== Sus scrofa ACTA1 (Actin, alpha skeletal muscle) ==

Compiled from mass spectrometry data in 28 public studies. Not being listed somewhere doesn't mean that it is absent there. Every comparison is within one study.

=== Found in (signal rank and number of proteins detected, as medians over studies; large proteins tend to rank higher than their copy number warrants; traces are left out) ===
fermented sausage (Sus scrofa with Lactococcus lactis)	#1 of 1900 (1 study)
skeletal muscle (thigh)	#2 of 1700 (1 study)
heart	#2 of 1700 (3 studies, 1 to 110)
skeletal muscle (upper arm)	#2 of 1600 (1 study)
skeletal muscle	#2 of 1800 (4 studies, 1 to 3)
triceps brachii muscle	#2 of 950 (1 study)
biceps femoris muscle	#2 of 910 (1 study)
vocal fold	#3 of 1600 (1 study)
heart	#3 of 1400 (1 study)
jejunum	#3 of 1300 (1 study)
jejunum (Sus scrofa domesticus with Porcine epidemic diarrhea virus)	#5 of 1300 (1 study)
small intestine submucosa	#11 of 1300 (1 study)
oocytes	#27 of 1700 (1 study)
endometrium	#67 of 5100 (1 study)
longissimus dorsi muscle	#76 of 5100 (1 study)
heart left ventricle	#66 of 2400 (2 studies, 48 to 83)
lung	#120 of 6100 (1 study)
anterior pituitary cells	#130 of 6400 (1 study)
pancreatic ductal organoids	#170 of 8300 (1 study)
retina	#48 of 650 (1 study)
pancreas	#160 of 6000 (1 study)
left ventricle	#200 of 5000 (1 study)
right ventricle	#210 of 5000 (1 study)
liver	#180 of 1900 (1 study)
cerebral cortex	#290 of 4600 (1 study)
right atrium	#360 of 5200 (1 study)
liver	#300 of 1500 (1 study)
left atrium	#650 of 5200 (1 study)
blood plasma	#480 of 1000 (1 study)
breast	#780 of 2200 (1 study)
cerebrospinal fluid	#500 of 740 (1 study)
caudate nucleus	#1400 of 5100 (1 study)
artery	#1000 of 2100 (1 study)

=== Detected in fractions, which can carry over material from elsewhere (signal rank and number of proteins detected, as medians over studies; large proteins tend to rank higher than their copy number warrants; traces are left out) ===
heart, extracellular matrix	#17 of 530 (1 study)
meat exudate, peptides below 10 kDa	#10 of 99 (1 study)
seminal plasma, extracellular vesicles	#52 of 1700 (2 studies, 3 to 100)
artery, decellularized extracellular matrix	#290 of 2400 (1 study)

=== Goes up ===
longissimus dorsi muscle of large-body Lijiang pigs | 6 months vs 0 months old, large-body Lijiang pigs | 5.3-fold (n=3)
longissimus dorsi muscle of small-body Lijiang pigs | 6 months vs 0 months old, small-body Lijiang pigs | 3.9-fold (n=3)
satellite cells isolated from skeletal muscle of 3-day-old pigs and expanded in culture | differentiated vs proliferating, DMD | quantified only in DMD differentiated (n=4)

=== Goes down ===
exudate from pork longissimus lumborum muscle, peptides below 10 kDa | storage at -2 C for 25 days vs fresh | 3.5-fold (n=3)
exudate from pork longissimus lumborum muscle, peptides below 10 kDa | storage at 4 C for 15 days vs fresh | 2.6-fold (n=3)
skeletal muscle (tibialis cranialis) of 3.5-month-old pigs | Duchenne muscular dystrophy model (DMD exon 52 deletion) vs wild type | 2.1-fold (n=3)